**Arabidopsis thaliana CYS3 Cysteine proteinase inhibitor 3**

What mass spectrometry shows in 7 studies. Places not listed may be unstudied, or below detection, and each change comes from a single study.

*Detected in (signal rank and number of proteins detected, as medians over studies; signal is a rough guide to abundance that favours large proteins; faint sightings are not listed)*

- leaf; #1600 of 3700 (1 study)
- whole plant; #2800 of 7700 (2 studies, 2200 to 3300)
- seedling; #2800 of 5500 (2 studies, 2400 to 3200)

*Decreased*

- leaves of mature rosette of Arabidopsis thaliana | ciaf1-1 mutant vs wild type Col-0 | 1.3× (n=2)
- leaves of 28-day-old Arabidopsis thaliana plants | pNHP1 line vs wild type | 2.2× (n=3)
- leaves of 28-day-old Arabidopsis thaliana plants | pNHP2 line vs wild type | 2.2× (n=3)
- 8-day-old dark-grown seedlings of Arabidopsis thaliana | lon1-1 mutant vs wild type Col-0 | 1.8× (n=3)
- Arabidopsis thaliana plants | nitrogen starvation vs control with nitrogen, in atg8 nine-gene mutant | 1.6× (n=4)